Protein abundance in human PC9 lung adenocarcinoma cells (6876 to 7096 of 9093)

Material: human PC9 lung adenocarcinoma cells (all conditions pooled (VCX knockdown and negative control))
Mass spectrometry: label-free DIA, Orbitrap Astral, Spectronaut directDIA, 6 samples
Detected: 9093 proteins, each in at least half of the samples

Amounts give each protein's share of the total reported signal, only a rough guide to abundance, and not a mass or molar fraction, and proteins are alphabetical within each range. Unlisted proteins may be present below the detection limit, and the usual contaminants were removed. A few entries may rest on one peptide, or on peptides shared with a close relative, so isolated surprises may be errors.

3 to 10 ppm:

10092647 – cardiolipin synthase isoform 1
10092665 – sushi domain-containing protein 2 precursor
108860697 – zinc finger protein 592
110227846 – uncharacterized protein C14orf142
110347568 – centrosomal protein of 152 kDa isoform 2
110349788 – histone-lysine N-methyltransferase ASH1L
110578655 – protein zwilch homolog
110825988 – probable methyltransferase TARBP1
11342678 – amyloid beta A4 precursor protein-binding family A member 3
114688046 – TBC1 domain family member 4
115298661 – SCL-interrupting locus protein isoform 2
115511020 – telomerase-binding protein EST1A isoform 1
116014328 – zinc finger protein 143
116268101 – protein phosphatase 1 regulatory subunit 29 precursor
116812636 – probable tRNA threonylcarbamoyladenosine biosynthesis protein OSGEPL1
117938299 – RAB6C-like
119395734 – breast cancer type 2 susceptibility protein
122114658 – zinc finger SWIM domain-containing protein 8 isoform 1
122937301 – protein GPR108 precursor
125625357 – transcription factor Sp2
13128976 – protein YIPF2
134019487 – charged multivesicular body protein 1a isoform 1
134276943 – separin
13569901 – TSC22 domain family protein 4
13775600 – NAD-dependent protein deacetylase sirtuin-2 isoform 1
13899269 – transcription factor SOX-7
140161500 – ankyrin repeat and SAM domain-containing protein 1A
14150064 – DNA-directed RNA polymerase III subunit RPC7-like
14150082 – solute carrier family 25 member 33
14150169 – acyl-CoA-binding domain-containing protein 6
14269566 – MKL/myocardin-like protein 1
145701019 – zinc finger protein 655 isoform b
148276981 – transmembrane protein 184A
148596972 – protein ZNF365 isoform A
148612811 – ubiquitin carboxyl-terminal hydrolase 43 isoform 1
148746204 – heparanase isoform 1 preproprotein
148806881 – junctional protein associated with coronary artery disease
149274621 – centrosomal protein of 78 kDa isoform a
149274643 – mitoferrin-2
150170718 – zinc finger protein 292
151301096 – trimethylguanosine synthase
153792604 – protein prenyltransferase alpha subunit repeat-containing protein 1
154937380 – maestro heat-like repeat-containing protein family member 6
156142186 – cytokine receptor-like factor 3
156151379 – suppressor of IKBKE 1 isoform 1
156564372 – protein FAM83F
156766068 – serine/threonine-protein kinase MRCK gamma
157412245 – RUN and SH3 domain-containing protein 1 isoform a
15812226 – transcriptional-regulating factor 1
159032029 – sentrin-specific protease 5
164419744 – nuclear factor of activated T-cells 5 isoform b
164419749 – probable global transcription activator SNF2L1 isoform b
16445426 – WD repeat-containing protein 13 isoform 1
16596696 – transcriptional adapter 1
16753212 – src kinase-associated phosphoprotein 2
16904383 – leucine-rich repeat-containing protein 7
170763508 – general transcription factor 3C polypeptide 5 isoform 1
170784842 – protein-associating with the carboxyl-terminal domain of ezrin isoform 1
17402886 – serine/threonine-protein phosphatase 4 regulatory subunit 4 isoform 1
17865797 – TM2 domain-containing protein 2 isoform a precursor
183397136 – ubiquitin carboxyl-terminal hydrolase 20
18765752 – dual specificity tyrosine-phosphorylation-regulated kinase 1A isoform 2
187761341 – acyl-coenzyme A thioesterase 4
187936961 – transmembrane protein 129 isoform a precursor
187960079 – mitotic spindle assembly checkpoint protein MAD2B
188035877 – probable ATP-dependent RNA helicase DDX59
18860859 – receptor-type tyrosine-protein phosphatase epsilon isoform 2
189083786 – leukemia inhibitory factor receptor precursor
190014610 – transmembrane and coiled-coil domains protein 1 isoform a
191250771 – protein spire homolog 1 isoform b
192447436 – uncharacterized protein C1orf159 precursor
194272142 – unconventional myosin-IXb isoform 2
194578888 – calmegin precursor
195947397 – presenilin-1 isoform I-463
197116359 – type I inositol 3,4-bisphosphate 4-phosphatase isoform d
19718751 – uracil-DNA glycosylase isoform UNG2
197333755 – interferon-related developmental regulator 2
19923281 – carbohydrate sulfotransferase 3
19923939 – protein KTI12 homolog
20270243 – nogo-B receptor precursor
208431754 – protein phosphatase 1 regulatory subunit 21 isoform 1
209571547 – kelch repeat and BTB domain-containing protein 4 isoform a
209693426 – mothers against decapentaplegic homolog 2 isoform 2
209977021 – OTU domain-containing protein 5 isoform b
210147457 – intermediate filament family orphan 2
21361418 – ras-related protein Rab-30
21361535 – protein Hikeshi
21389433 – heat shock protein beta-6
21389501 – spindle and centriole-associated protein 1
21614525 – glypican-4 precursor
216548347 – WD repeat-containing protein 47 isoform 2
21686977 – cell adhesion molecule 4 precursor
219689113 – two pore calcium channel protein 1 isoform 1
219842220 – peptidyl-prolyl cis-trans isomerase FKBP11 isoform 3 precursor
221136774 – tectonic-3 isoform a precursor
222831573 – solute carrier organic anion transporter family member 3A1 isoform 2
223005857 – WD repeat-containing protein 67 isoform 2
223717965 – zinc finger Y-chromosomal protein isoform 2
223717983 – sugar phosphate exchanger 2 isoform 2
224451073 – nuclease EXOG, mitochondrial isoform 1 precursor
22538450 – phosphatidylinositol N-acetylglucosaminyltransferase subunit Q isoform 2
22547195 – sterol regulatory element-binding protein 1 isoform b
225543215 – antigen KI-67 isoform 2
226423858 – PRR5-ARHGAP8 fusion protein
226958575 – ras GTPase-activating protein nGAP isoform 2
227430336 – SH3 domain-containing YSC84-like protein 1 isoform 1
22907034 – folliculin isoform 1
236459851 – ubinuclein-2
239047795 – pleckstrin homology domain-containing family A member 7
242247251 – protein KIBRA isoform 1
24308245 – recQ-mediated genome instability protein 2
24308263 – protein prune homolog
24430181 – outer dense fiber protein 2 isoform 9
25014099 – selenoprotein K
255003833 – centrosomal protein of 192 kDa
256017207 – adapter protein CIKS isoform 2
260763902 – stAR-related lipid transfer protein 3 isoform 1
26080431 – ATPase family AAA domain-containing protein 5
261244921 – serine/threonine-protein kinase Nek6 isoform 3
26667211 – calcium/calmodulin-dependent protein kinase type II subunit gamma isoform 6
26892295 – methylmalonic aciduria type A protein, mitochondrial precursor
269847098 – phospholysine phosphohistidine inorganic pyrophosphate phosphatase isoform 1
270265906 – TBC1 domain family member 17 isoform 1
27532984 – E3 SUMO-protein ligase PIAS2 isoform alpha
27735049 – protein N-terminal asparagine amidohydrolase isoform 1
27894330 – interleukin-1 alpha proprotein
28395049 – mitochondrial inner membrane protein COX18
284507293 – DNA polymerase sigma isoform 2
28610147 – interleukin-6 receptor subunit beta isoform 1 precursor
290560746 – ubiquitin-like protein ATG12 isoform 1
291219907 – carbohydrate sulfotransferase 11 isoform 2
292658843 – rab9 effector protein with kelch motifs isoform a
301069394 – absent in melanoma 1-like protein
306482665 – myeloid leukemia factor 1 isoform 3
308199413 – histone-lysine N-methyltransferase MLL isoform 1 precursor
308522728 – butyrophilin subfamily 2 member A1 isoform 3
31542303 – 1-acylglycerol-3-phosphate O-acyltransferase ABHD5
32307128 – nuclear receptor coactivator 6 isoform 1
327199316 – folate transporter 1 isoform 3
32895368 – collagen alpha-1(VIII) chain precursor
338827648 – inositol hexakisphosphate kinase 1 isoform 1
343168767 – acyl-CoA synthetase family member 3, mitochondrial precursor
350276140 – glycerol-3-phosphate acyltransferase 1, mitochondrial precursor
37221187 – krev interaction trapped protein 1 isoform 1
374671827 – protein C9orf69
37577124 – ubiquitin-conjugating enzyme E2 J2 isoform 2
37594461 – nucleoside diphosphate-linked moiety X motif 6 isoform b
37595548 – pleckstrin homology domain-containing family A member 6
380036033 – polycomb group RING finger protein 5
38201661 – inhibitor of growth protein 1 isoform D
387912530 – serpin B7 isoform 1
395627666 – cdc42 effector protein 3
39725952 – angiogenic factor with G patch and FHA domains 1
402534565 – tumor necrosis factor receptor superfamily member 3 isoform 2
402692812 – AN1-type zinc finger protein 2B isoform 1
40288284 – 7,8-dihydro-8-oxoguanine triphosphatase isoform p18
410169880 – uncharacterized protein LOC645177
410171453 – myomegalin-like isoform 1
410442518 – protein phosphatase 1 regulatory subunit 12C isoform b
41152093 – zinc finger protein 644 isoform 1
41322908 – plectin isoform 1e
41393556 – glycoprotein endo-alpha-1,2-mannosidase
4503563 – epithelial membrane protein 3
4503625 – coagulation factor X preproprotein
4503805 – galactoside 2-alpha-L-fucosyltransferase 1
4505195 – mitogen-activated protein kinase kinase kinase 11
4506141 – serine protease HTRA1 precursor
4507575 – tumor necrosis factor receptor superfamily member 1A precursor
45120115 – uncharacterized protein C15orf39
45333906 – COMM domain-containing protein 6 isoform b
46195763 – MTSS1-like protein
46370071 – GRB2-associated-binding protein 1 isoform a
4757828 – beta-1,4-galactosyltransferase 5
4758770 – NADH dehydrogenase [ubiquinone] 1 alpha subcomplex subunit 1
4758878 – platelet-activating factor acetylhydrolase 2, cytoplasmic
4826645 – aquaporin-3
5031581 – AP-3 complex subunit sigma-2
5031651 – UBX domain-containing protein 8
5031763 – transcription factor HES-1
503774511 – AN1-type zinc finger protein 5
51173727 – mothers against decapentaplegic homolog 1
51226124 – ral GTPase-activating protein subunit alpha-1 isoform 1
51242953 – monoglyceride lipase isoform 2
51558724 – A disintegrin and metalloproteinase with thrombospondin motifs 12 preproprotein
54607077 – ankyrin repeat domain-containing protein SOWAHC
54607091 – sentrin-specific protease 2
55742693 – protein zyg-11 homolog B
55749644 – UHRF1-binding protein 1-like isoform a
55953074 – gem-associated protein 7
56117836 – speckle-type POZ protein
56118214 – vascular endothelial zinc finger 1
56699465 – protein-tyrosine sulfotransferase 2 precursor
5803217 – cytochrome b-c1 complex subunit 10
5901884 – cytochrome b561 domain-containing protein 2
61743963 – chromobox protein homolog 2 isoform 1
62420888 – dipeptidyl peptidase 2 preproprotein
62988328 – ankyrin repeat domain-containing protein 50 isoform 1
63053524 – ubiquitin carboxyl-terminal hydrolase 1
63054860 – RCC1 domain-containing protein 1
63054864 – phosphoprotein associated with glycosphingolipid-enriched microdomains 1
65505873 – transcription elongation factor A protein-like 4
66346698 – alpha-N-acetylglucosaminidase precursor
7110679 – tetratricopeptide repeat protein 33
75677365 – dynein heavy chain 2, axonemal
7657439 – TAF5-like RNA polymerase II p300/CBP-associated factor-associated factor 65 kDa subunit 5L isoform a
7661534 – programmed cell death 1 ligand 1 isoform a precursor
7662236 – TSC22 domain family protein 2
7705638 – bolA-like protein 1 precursor
7705755 – plasmolipin
7706663 – COMM domain-containing protein 10
79750944 – ubiquitin carboxyl-terminal hydrolase 42
83779014 – katanin p80 WD40 repeat-containing subunit B1
85838513 – pantothenate kinase 2, mitochondrial isoform 1 preproprotein
8922665 – pantothenate kinase 4
8923469 – uncharacterized protein C1orf109
8923819 – protein IMPACT
8923904 – bridging integrator 3
89337270 – protein FAM160B2
91208435 – elongator complex protein 4
91718902 – histone-lysine N-methyltransferase MLL3
92859575 – methyltransferase-like protein 5